## 5-Hydroxymethylcytidine

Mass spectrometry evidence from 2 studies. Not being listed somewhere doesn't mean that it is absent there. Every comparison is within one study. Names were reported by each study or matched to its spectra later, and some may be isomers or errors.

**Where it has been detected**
* cerebral cortex (Rattus norvegicus)	1 study
* cultured cells (Thermococcus kodakarensis)	1 study
* cultured cells (Thermococcus sp. AM4)	1 study

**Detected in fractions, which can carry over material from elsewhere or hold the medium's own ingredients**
* cultured cells, mRNA-enriched RNA (Thermococcus sp. AM4)	1 study

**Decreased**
* brain cortex of rats | post-stroke depression model vs sham operation | 3.1x (n=6)